## 5571976 (Coactosin-like protein) in Aedes aegypti [Q16VR4]

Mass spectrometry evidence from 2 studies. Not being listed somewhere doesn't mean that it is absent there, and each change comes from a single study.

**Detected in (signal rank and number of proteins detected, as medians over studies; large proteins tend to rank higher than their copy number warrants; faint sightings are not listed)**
  midgut; no. 39 of 2900 (1 study)
  testis (Aedes aegypti with Wolbachia pipientis); no. 620 of 2400 (1 study)

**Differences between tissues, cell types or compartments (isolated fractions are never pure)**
  Aedes aegypti; early embryo vs testis: quantified only in testis (n=3)